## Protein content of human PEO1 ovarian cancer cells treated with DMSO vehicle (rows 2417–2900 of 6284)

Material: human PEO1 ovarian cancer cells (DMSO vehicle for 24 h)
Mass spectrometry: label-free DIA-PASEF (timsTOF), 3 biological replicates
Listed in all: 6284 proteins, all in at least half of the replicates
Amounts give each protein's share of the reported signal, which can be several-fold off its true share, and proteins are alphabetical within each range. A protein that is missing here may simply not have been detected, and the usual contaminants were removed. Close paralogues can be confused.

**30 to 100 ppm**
gene	name
ABCB6	ATP-binding cassette sub-family B member 6
ABCE1	ATP-binding cassette sub-family E member 1
ABT1	Activator of basal transcription 1
ABTB1	Ankyrin repeat and BTB/POZ domain-containing protein 1
ACAD8	Isobutyryl-CoA dehydrogenase, mitochondrial
ACADSB	Short/branched chain specific acyl-CoA dehydrogenase, mitochondrial
ACBD3	Golgi resident protein GCP60
ACBD5	Acyl-CoA-binding domain-containing protein 5
ACP1	Low molecular weight phosphotyrosine protein phosphatase
ACSF3	Malonate--CoA ligase ACSF3, mitochondrial
ACSS3	Acyl-CoA synthetase short-chain family member 3, mitochondrial
ADAM9	Disintegrin and metalloproteinase domain-containing protein 9
ADK	Adenosine kinase
ADSL	Adenylosuccinate lyase
AFAP1	Actin filament-associated protein 1
AGPAT3	1-acyl-sn-glycerol-3-phosphate acyltransferase gamma
AGPAT5	1-acyl-sn-glycerol-3-phosphate acyltransferase epsilon
AK1	Adenylate kinase isoenzyme 1
AKAP17A	A-kinase anchor protein 17A
AKAP8	A-kinase anchor protein 8
AKR1A1	Aldo-keto reductase family 1 member A1
AKR1C3	Aldo-keto reductase family 1 member C3
ALDH1A1	Aldehyde dehydrogenase 1A1
ALG11	GDP-Man:Man(3)GlcNAc(2)-PP-Dol alpha-1,2-mannosyltransferase
ANKLE2	Ankyrin repeat and LEM domain-containing protein 2
AP1M1	AP-1 complex subunit mu-1
AP2S1	AP-2 complex subunit sigma
ARCN1	Coatomer subunit delta
ARF4	ADP-ribosylation factor 4
ARF6	ADP-ribosylation factor 6
ARHGEF11	Rho guanine nucleotide exchange factor 11
ARID1A	AT-rich interactive domain-containing protein 1A
ARID2	AT-rich interactive domain-containing protein 2
ARMC10	Armadillo repeat-containing protein 10
ASS1	Argininosuccinate synthase
ATP11C	Phospholipid-transporting ATPase IG
ATP13A3	Polyamine-transporting ATPase 13A3
ATP2C1	Calcium-transporting ATPase type 2C member 1
ATP6V1A	V-type proton ATPase catalytic subunit A
ATP6V1E1	V-type proton ATPase subunit E 1
ATRN	Attractin
AURKA	Aurora kinase A
B4GALT4	Beta-1,4-galactosyltransferase 4
BACC1	BPTF-associated chromatin complex component 1
BASP1	Brain acid soluble protein 1
BCL2L1	Bcl-2-like protein 1
BICD1	Protein bicaudal D homolog 1
BIN1	Myc box-dependent-interacting protein 1
BLOC1S6	Biogenesis of lysosome-related organelles complex 1 subunit 6
BLVRA	Biliverdin reductase A
BPTF	Nucleosome-remodeling factor subunit BPTF
BRD2	Bromodomain-containing protein 2
BUD13	BUD13 homolog
BUD31	Protein BUD31 homolog
BYSL	Bystin
BZW2	eIF5-mimic protein 1
C8orf82	UPF0598 protein C8orf82
CAB39L	Calcium-binding protein 39-like
CARHSP1	Calcium-regulated heat-stable protein 1
CARM1	Histone-arginine methyltransferase CARM1
CBFB	Core-binding factor subunit beta
CBR1	Carbonyl reductase [NADPH] 1
CCDC124	Coiled-coil domain-containing protein 124
CCDC134	Coiled-coil domain-containing protein 134
CCDC91	Coiled-coil domain-containing protein 91
CCNT1	Cyclin-T1
CD109	CD109 antigen
CD70	CD70 antigen
CDC73	Parafibromin
CDK12	Cyclin-dependent kinase 12
CDK5RAP1	Mitochondrial tRNA methylthiotransferase CDK5RAP1
CDK9	Cyclin-dependent kinase 9
CDV3	Protein CDV3 homolog
CEBPB	CCAAT/enhancer-binding protein beta
CELF1	CUGBP Elav-like family member 1
CENPH	Centromere protein H
CERS2	Ceramide synthase 2
CHCHD1	Small ribosomal subunit protein mS37
CHID1	Chitinase domain-containing protein 1
CHST11	Carbohydrate sulfotransferase 11
CHUK	Inhibitor of nuclear factor kappa-B kinase subunit alpha
CIT	Citron Rho-interacting kinase
CKMT1A	Creatine kinase U-type, mitochondrial
CLCC1	Chloride channel CLIC-like protein 1
CNDP2	Cytosolic non-specific dipeptidase
CNPY4	Protein canopy homolog 4
COA1	Cytochrome c oxidase assembly factor 1 homolog
COIL	Coilin
COL2A1	Collagen alpha-1(II) chain
COMMD1	COMM domain-containing protein 1
COPE	Coatomer subunit epsilon
CORO1A	Coronin-1A
COX11	Cytochrome c oxidase assembly protein COX11, mitochondrial
COX15	Heme A synthase COX15
COX6A1	Cytochrome c oxidase subunit 6A1, mitochondrial
CPD	Carboxypeptidase D
CPT2	Carnitine O-palmitoyltransferase 2, mitochondrial
CREB1	Cyclic AMP-responsive element-binding protein 1
CRKL	Crk-like protein
CSTF2	Cleavage stimulation factor subunit 2
CUL3	Cullin-3
CUSTOS	Protein CUSTOS
CWC15	Spliceosome-associated protein CWC15 homolog
CYBA	Cytochrome b-245 light chain
CYP7B1	Cytochrome P450 7B1
CYRIB	CYFIP-related Rac1 interactor B
DCBLD2	Discoidin, CUB and LCCL domain-containing protein 2
DCTN2	Dynactin subunit 2
DDX51	ATP-dependent RNA helicase DDX51
DHODH	Dihydroorotate dehydrogenase (quinone), mitochondrial
DHRS3	Short-chain dehydrogenase/reductase 3
DHX37	Probable ATP-dependent RNA helicase DHX37
DIAPH1	Protein diaphanous homolog 1
DIPK2A	Divergent protein kinase domain 2A
DMAP1	DNA methyltransferase 1-associated protein 1
DNAJC13	DnaJ homolog subfamily C member 13
DNAJC2	DnaJ homolog subfamily C member 2
DNAJC5	DnaJ homolog subfamily C member 5
DNM1L	Dynamin-1-like protein
DOCK9	Dedicator of cytokinesis protein 9
DPAGT1	UDP-N-acetylglucosamine--dolichyl-phosphate N-acetylglucosaminephosphotransferase
DPM3	Dolichol-phosphate mannosyltransferase subunit 3
DRG1	Developmentally-regulated GTP-binding protein 1
DSC2	Desmocollin-2
DYNC1I2	Cytoplasmic dynein 1 intermediate chain 2
DYNC2H1	Cytoplasmic dynein 2 heavy chain 1
EFHD2	EF-hand domain-containing protein D2
EHMT2	Histone-lysine N-methyltransferase EHMT2
EIF2A	Eukaryotic translation initiation factor 2A
EIF2AK3	Eukaryotic translation initiation factor 2-alpha kinase 3
EIF3B	Eukaryotic translation initiation factor 3 subunit B
EIF3D	Eukaryotic translation initiation factor 3 subunit D
EIF3J	Eukaryotic translation initiation factor 3 subunit J
EMC9	ER membrane protein complex subunit 9
EMSY	BRCA2-interacting transcriptional repressor EMSY
ENDOD1	Endonuclease domain-containing 1 protein
EPHX4	Epoxide hydrolase 4
EPS8	Epidermal growth factor receptor kinase substrate 8
ERAP1	Endoplasmic reticulum aminopeptidase 1
ERC1	ELKS/Rab6-interacting/CAST family member 1
ERCC6	DNA excision repair protein ERCC-6
ERLEC1	Endoplasmic reticulum lectin 1
ESD	S-formylglutathione hydrolase
EXOSC2	Exosome complex component RRP4
EXOSC3	Exosome complex component RRP40
EXOSC7	Exosome complex component RRP42
FABP5	Fatty acid-binding protein 5
FAF1	FAS-associated factor 1
FAM111B	Serine protease FAM111B
FAM32A	Protein FAM32A
FAM98A	Protein FAM98A
FERMT2	Fermitin family homolog 2
FMNL2	Formin-like protein 2
FN1	Fibronectin
FOXK1	Forkhead box protein K1
FPGS	Folylpolyglutamate synthase, mitochondrial
FRMD5	FERM domain-containing protein 5
FTH1	Ferritin heavy chain
FUT8	Alpha-(1,6)-fucosyltransferase
GALE	UDP-glucose 4-epimerase
GALK1	Galactokinase
GCFC2	Intron Large complex component GCFC2
GDAP2	Ganglioside-induced differentiation-associated protein 2
GEMIN4	Gem-associated protein 4
GGCX	Vitamin K-dependent gamma-carboxylase
GIPC1	PDZ domain-containing protein GIPC1
GLRX3	Glutaredoxin-3
GLYR1	Cytokine-like nuclear factor N-PAC
GMPS	GMP synthase [glutamine-hydrolyzing]
GOLM1	Golgi membrane protein 1
GPAT4	Glycerol-3-phosphate acyltransferase 4
GPR107	Protein GPR107
GPT2	Alanine aminotransferase 2
GPX7	Glutathione peroxidase 7
GRAMD1A	Protein Aster-A
GTF2H3	General transcription factor IIH subunit 3
GTF3C1	General transcription factor 3C polypeptide 1
GTF3C2	General transcription factor 3C polypeptide 2
GTPBP8	GTP-binding protein 8
HACL1	2-hydroxyacyl-CoA lyase 1
HARS2	Histidine--tRNA ligase, mitochondrial
HDHD5	Haloacid dehalogenase-like hydrolase domain-containing 5
HEXA	Beta-hexosaminidase subunit alpha
HIGD1A	HIG1 domain family member 1A, mitochondrial
HINT1	Adenosine 5'-monophosphoramidase HINT1
HPRT1	Hypoxanthine-guanine phosphoribosyltransferase
HSDL1	Inactive hydroxysteroid dehydrogenase-like protein 1
HSPA4L	Heat shock 70 kDa protein 4L
HUWE1	E3 ubiquitin-protein ligase HUWE1
IDE	Insulin-degrading enzyme
IFI16	Gamma-interferon-inducible protein 16
IGF2R	Cation-independent mannose-6-phosphate receptor
IMPA1	Inositol monophosphatase 1
ING5	Inhibitor of growth protein 5
INTS1	Integrator complex subunit 1
INTS5	Integrator complex subunit 5
INTS6	Integrator complex subunit 6
IRGQ	Immunity-related GTPase family Q protein
ISCU	Iron-sulfur cluster assembly enzyme ISCU
IST1	IST1 homolog
ITPA	Inosine triphosphate pyrophosphatase
JMJD1C	Probable JmjC domain-containing histone demethylation protein 2C
KIF21B	Kinesin-like protein KIF21B
KIF2C	Kinesin-like protein KIF2C
KIF5B	Kinesin-1 heavy chain
KPNA1	Importin subunit alpha-5
KPNA3	Importin subunit alpha-4
KRAS	GTPase KRas
LAMB2	Laminin subunit beta-2
LAMC2	Laminin subunit gamma-2
LANCL1	Glutathione S-transferase LANCL1
LARP1	La-related protein 1
LBR	Delta(14)-sterol reductase LBR
LCMT1	Leucine carboxyl methyltransferase 1
LDAH	Lipid droplet-associated hydrolase
LDLR	Low-density lipoprotein receptor
LGALS8	Galectin-8
LNPK	Endoplasmic reticulum junction formation protein lunapark
LPCAT4	Lysophospholipid acyltransferase LPCAT4
LPGAT1	Acyl-CoA:lysophosphatidylglycerol acyltransferase 1
LRWD1	Leucine-rich repeat and WD repeat-containing protein 1
LSM1	U6 snRNA-associated Sm-like protein LSm1
LSM6	U6 snRNA-associated Sm-like protein LSm6
LSR	Lipolysis-stimulated lipoprotein receptor
LYN	Tyrosine-protein kinase Lyn
LYPLA1	Acyl-protein thioesterase 1
MAD1L1	Mitotic spindle assembly checkpoint protein MAD1
MAIP1	m-AAA protease-interacting protein 1, mitochondrial
MALSU1	Mitochondrial assembly of ribosomal large subunit protein 1
MAP4K4	Mitogen-activated protein kinase kinase kinase kinase 4
MAPK14	Mitogen-activated protein kinase 14
MAT2B	Methionine adenosyltransferase 2 subunit beta
MBNL1	Muscleblind-like protein 1
METAP2	Methionine aminopeptidase 2
MFSD10	Major facilitator superfamily domain-containing protein 10
MGLL	Monoglyceride lipase
MGME1	Mitochondrial genome maintenance exonuclease 1
MGST2	Microsomal glutathione S-transferase 2
MICAL1	[F-actin]-monooxygenase MICAL1
MIS12	Protein MIS12 homolog
MISP	Mitotic interactor and substrate of PLK1
MITD1	MIT domain-containing protein 1
MOB1A	MOB kinase activator 1A
MOSPD2	Motile sperm domain-containing protein 2
MOV10	Helicase MOV-10
MPC1	Mitochondrial pyruvate carrier 1
MRPL42	Large ribosomal subunit protein mL42
MRPL49	Large ribosomal subunit protein mL49
MRPS17	Small ribosomal subunit protein uS17m
MRPS27	Small ribosomal subunit protein mS27
MSH2	DNA mismatch repair protein Msh2
MSRA	Mitochondrial peptide methionine sulfoxide reductase
MT-ATP6	ATP synthase F(0) complex subunit a
MT-CO3	Cytochrome c oxidase subunit 3
MT2A/MT1G/MT1X	Metallothionein-2
MTA3	Metastasis-associated protein MTA3
MTMR2	Phosphatidylinositol-3,5-bisphosphate 3-phosphatase MTMR2
MTPN	Myotrophin
MTX3	Metaxin-3
MVP	Major vault protein
MYCBP	c-Myc-binding protein
NAGK	N-acetyl-D-glucosamine kinase
NCAPD3	Condensin-2 complex subunit D3
NCKIPSD	NCK-interacting protein with SH3 domain
NDUFAF1	Complex I intermediate-associated protein 30, mitochondrial
NDUFAF5	Arginine-hydroxylase NDUFAF5, mitochondrial
NDUFS5	NADH dehydrogenase [ubiquinone] iron-sulfur protein 5
NEMP1	Nuclear envelope integral membrane protein 1
NFIB	Nuclear factor 1 B-type
NHSL3	NHS-like protein 3
NIBAN2	Protein Niban 2
NIF3L1	NIF3-like protein 1
NIPBL	Nipped-B-like protein
NLE1	Notchless protein homolog 1
NMI	N-myc-interactor
NSD3	Histone-lysine N-methyltransferase NSD3
NSFL1C	NSFL1 cofactor p47
NSUN4	5-cytosine rRNA methyltransferase NSUN4
NT5DC2	5'-nucleotidase domain-containing protein 2
NTPCR	Cancer-related nucleoside-triphosphatase
NUBPL	Iron-sulfur cluster transfer protein NUBPL
NUDT5	ADP-sugar pyrophosphatase
NUF2	Kinetochore protein Nuf2
NUMB	Protein numb homolog
NYAP2	Neuronal tyrosine-phosphorylated phosphoinositide-3-kinase adapter 2
OGFOD3	2-oxoglutarate and iron-dependent oxygenase domain-containing protein 3
ORC1	Origin recognition complex subunit 1
OSBPL1A	Oxysterol-binding protein-related protein 1
OXSR1	Serine/threonine-protein kinase OSR1
PALS2	Protein PALS2
PARN	Poly(A)-specific ribonuclease PARN
PCBD2	Pterin-4-alpha-carbinolamine dehydratase 2
PCCA	Propionyl-CoA carboxylase alpha chain, mitochondrial
PCCB	Propionyl-CoA carboxylase beta chain, mitochondrial
PCDHB10/PCDHB9	Protocadherin beta-10
PCID2	PCI domain-containing protein 2
PDAP1	28 kDa heat- and acid-stable phosphoprotein
PDK1	[Pyruvate dehydrogenase (acetyl-transferring)] kinase isozyme 1, mitochondrial
PDS5B	Sister chromatid cohesion protein PDS5 homolog B
PDXDC1	Pyridoxal-dependent decarboxylase domain-containing protein 1
PEBP1	Phosphatidylethanolamine-binding protein 1
PELO	Protein pelota homolog
PEX16	Peroxisomal membrane protein PEX16
PEX3	Peroxisomal biogenesis factor 3
PFKM	ATP-dependent 6-phosphofructokinase, muscle type
PGM1	Phosphoglucomutase-1
PICALM	Phosphatidylinositol-binding clathrin assembly protein
PIN1	Peptidyl-prolyl cis-trans isomerase NIMA-interacting 1
PKP3	Plakophilin-3
PLCH1	1-phosphatidylinositol 4,5-bisphosphate phosphodiesterase eta-1
PLPBP	Pyridoxal phosphate homeostasis protein
PLS1	Plastin-1
POGLUT1	Protein O-glucosyltransferase 1
POLR2C	DNA-directed RNA polymerase II subunit RPB3
PPFIBP1	Liprin-beta-1
PPIH	Peptidyl-prolyl cis-trans isomerase H
PPME1	Protein phosphatase methylesterase 1
PPP1R12A	Protein phosphatase 1 regulatory subunit 12A
PPP1R8	Nuclear inhibitor of protein phosphatase 1
PPP4R1	Serine/threonine-protein phosphatase 4 regulatory subunit 1
PRC1	Protein regulator of cytokinesis 1
PRMT5	Protein arginine N-methyltransferase 5
PRORP	Mitochondrial ribonuclease P catalytic subunit
PROSER2	Proline and serine-rich protein 2
PRPS2	Ribose-phosphate pyrophosphokinase 2
PRRC2A	Protein PRRC2A
PSMA2	Proteasome subunit alpha type-2
PSMB6	Proteasome subunit beta type-6
PSMC5	26S proteasome regulatory subunit 8
PSMD7	26S proteasome non-ATPase regulatory subunit 7
PSMD9	26S proteasome non-ATPase regulatory subunit 9
PTGR3	Prostaglandin reductase 3
PTK2	Focal adhesion kinase 1
PTMA	Prothymosin alpha
PUM1	Pumilio homolog 1
QDPR	Dihydropteridine reductase
QKI	KH domain-containing RNA-binding protein QKI
QPCTL	Glutaminyl-peptide cyclotransferase-like protein
QRSL1	Glutamyl-tRNA(Gln) amidotransferase subunit A, mitochondrial
RAB2B	Ras-related protein Rab-2B
RAB3GAP2	Rab3 GTPase-activating protein non-catalytic subunit
RAB5A	Ras-related protein Rab-5A
RANGAP1	Ran GTPase-activating protein 1
RARS2	Probable arginine--tRNA ligase, mitochondrial
RAVER1	Ribonucleoprotein PTB-binding 1
RBFOX2/RBFOX1	RNA binding protein fox-1 homolog 2
RBM12	RNA-binding protein 12
RBMXL1	RNA binding motif protein, X-linked-like-1
RBPJ	Recombining binding protein suppressor of hairless
RECQL	ATP-dependent DNA helicase Q1
RETREG3	Reticulophagy regulator 3
RFC3	Replication factor C subunit 3
RHEB	GTP-binding protein Rheb
RIGI	Antiviral innate immune response receptor RIG-I
RNF121	E3 ubiquitin ligase RNF121
RNPEP	Aminopeptidase B
RP2	Protein XRP2
RPAP1	RNA polymerase II-associated protein 1
RPE	Ribulose-phosphate 3-epimerase
RPUSD4	Pseudouridylate synthase RPUSD4, mitochondrial
RRP8	Ribosomal RNA-processing protein 8
RSU1	Ras suppressor protein 1
RTN4IP1	NAD(P)H oxidoreductase RTN4IP1, mitochondrial
RUNX1	Runt-related transcription factor 1
SAP30BP	SAP30-binding protein
SARAF	Store-operated calcium entry-associated regulatory factor
SCAMP4	Secretory carrier-associated membrane protein 4
SDC4	Syndecan-4
SEMA4C	Semaphorin-4C
SENP3	Sentrin-specific protease 3
SEPTIN8	Septin-8
SFSWAP	Splicing factor, suppressor of white-apricot homolog
SH3BP4	SH3 domain-binding protein 4
SHMT1	Serine hydroxymethyltransferase, cytosolic
SIL1	Nucleotide exchange factor SIL1
SIN3A	Paired amphipathic helix protein Sin3a
SLC12A9	Solute carrier family 12 member 9
SLC27A4	Long-chain fatty acid transport protein 4
SLC35B2	Adenosine 3'-phospho 5'-phosphosulfate transporter 1
SLC35F6	Solute carrier family 35 member F6
SLC38A1	Sodium-coupled neutral amino acid symporter 1
SLMAP	Sarcolemmal membrane-associated protein
SMG1	Serine/threonine-protein kinase SMG1
SMIM11	Small integral membrane protein 11
SMIM12	Small integral membrane protein 12
SMNDC1	Survival of motor neuron-related-splicing factor 30
SNAP29	Synaptosomal-associated protein 29
SNTB1	Beta-1-syntrophin
SNX2	Sorting nexin-2
SP100	Nuclear autoantigen Sp-100
SPAG1	Sperm-associated antigen 1
SPG21	Maspardin
ST7	Suppressor of tumorigenicity 7 protein
STK11IP	Serine/threonine-protein kinase 11-interacting protein
STX10	Syntaxin-10
SUB1	Activated RNA polymerase II transcriptional coactivator p15
SUDS3	Sin3 histone deacetylase corepressor complex component SDS3
SUGP1	SURP and G-patch domain-containing protein 1
SUGP2	SURP and G-patch domain-containing protein 2
SUMO1	Small ubiquitin-related modifier 1
SUN1	SUN domain-containing protein 1
SUV39H1	Histone-lysine N-methyltransferase SUV39H1
TAF6	Transcription initiation factor TFIID subunit 6
TALDO1	Transaldolase
TAX1BP3	Tax1-binding protein 3
TBCA	Tubulin-specific chaperone A
TBCB	Tubulin-folding cofactor B
TCEA1	Transcription elongation factor A protein 1
TCIRG1	V-type proton ATPase 116 kDa subunit a 3
TEAD1	Transcriptional enhancer factor TEF-1
TEX264	Testis-expressed protein 264
TFG	Protein TFG
TGOLN2	Trans-Golgi network integral membrane protein 2
THEM6	Protein THEM6
TIMELESS	Protein timeless homolog
TIMM17B	Mitochondrial import inner membrane translocase subunit Tim17-B
TIMM23	Mitochondrial import inner membrane translocase subunit Tim23
TIMM8B	Mitochondrial import inner membrane translocase subunit Tim8 B
TIMP2	Metalloproteinase inhibitor 2
TLCD1	TLC domain-containing protein 1
TLN2	Talin-2
TMA16	Translation machinery-associated protein 16
TMBIM6	Bax inhibitor 1
TMEM11	Transmembrane protein 11, mitochondrial
TMEM131	Transmembrane protein 131
TMEM201	Transmembrane protein 201
TMEM41A	Transmembrane protein 41A
TMLHE	Trimethyllysine dioxygenase, mitochondrial
TNS3	Tensin-3
TOE1	Target of EGR1 protein 1
TONSL	Tonsoku-like protein
TPP1	Tripeptidyl-peptidase 1
TRIAP1	TP53-regulated inhibitor of apoptosis 1
TRIM29	Tripartite motif-containing protein 29
TRIM33	E3 ubiquitin-protein ligase TRIM33
TRMT112	Multifunctional methyltransferase subunit TRM112-like protein
TRMT61A	tRNA (adenine(58)-N(1))-methyltransferase catalytic subunit TRMT61A
TRRAP	Transformation/transcription domain-associated protein
TRUB1	Pseudouridylate synthase TRUB1
TSPYL1	Testis-specific Y-encoded-like protein 1
TSPYL5	Testis-specific Y-encoded-like protein 5
TSR1	Pre-rRNA-processing protein TSR1 homolog
TTC13	Tetratricopeptide repeat protein 13
TTC17	Tetratricopeptide repeat protein 17
TXLNA	Alpha-taxilin
UBA6	Ubiquitin-like modifier-activating enzyme 6
UBQLN4	Ubiquilin-4
UBR4	E3 ubiquitin-protein ligase UBR4
UCHL5	Ubiquitin carboxyl-terminal hydrolase isozyme L5
UCK2	Uridine-cytidine kinase 2
UFSP2	Ufm1-specific protease 2
UQCC2	Ubiquinol-cytochrome c reductase complex assembly factor 2
USP9X	Ubiquitin carboxyl-terminal hydrolase 9X
VANGL1	Vang-like protein 1
VARS1	Valine--tRNA ligase
VBP1	Prefoldin subunit 3
VEZT	Vezatin
VMA22	Vacuolar ATPase assembly protein VMA22
VPS16	Vacuolar protein sorting-associated protein 16 homolog
VPS26A	Vacuolar protein sorting-associated protein 26A
VPS4B	Vacuolar protein sorting-associated protein 4B
VPS72	Vacuolar protein sorting-associated protein 72 homolog
VRK2	Serine/threonine-protein kinase VRK2
WDR33	pre-mRNA 3' end processing protein WDR33
WDR76	WD repeat-containing protein 76
WDR77	Methylosome protein WDR77
WIZ	Protein Wiz
WNK1	Serine/threonine-protein kinase WNK1
XPC	DNA repair protein complementing XP-C cells
XRCC1	DNA repair protein XRCC1
XRN1	5'-3' exoribonuclease 1
XXYLT1	Xyloside xylosyltransferase 1
YAP1	Transcriptional coactivator YAP1
YARS1	Tyrosine--tRNA ligase, cytoplasmic
YEATS4	YEATS domain-containing protein 4
ZC3H7B	Zinc finger CCCH domain-containing protein 7B
ZCCHC8	Zinc finger CCHC domain-containing protein 8
ZDHHC13	Palmitoyltransferase ZDHHC13
ZMAT2	Zinc finger matrin-type protein 2
ZNF280C	Zinc finger protein 280C
ZNF512	Zinc finger protein 512
ZNF593	Zinc finger protein 593
ZNF644	Zinc finger protein 644
ZW10	Centromere/kinetochore protein zw10 homolog